Title: Ixodes ricinus Putative peritrophic membrane chitin binding protein (A0A131XX37)

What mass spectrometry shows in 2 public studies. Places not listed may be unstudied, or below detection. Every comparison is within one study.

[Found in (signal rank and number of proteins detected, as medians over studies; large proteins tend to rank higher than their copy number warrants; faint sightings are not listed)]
midgut [no. 440 of 800 (1 study)]

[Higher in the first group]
1 day of feeding vs unfed [midgut of adult female Ixodes ricinus ticks]: 56-fold (n=3)
3 days of feeding vs unfed [midgut of adult female Ixodes ricinus ticks]: 110-fold (n=3)
5 days of feeding vs unfed [midgut of adult female Ixodes ricinus ticks]: 120-fold (n=3)
4 days after detachment vs unfed [midgut of adult female Ixodes ricinus ticks]: 8.4-fold (n=3); this study has 2 more such comparisons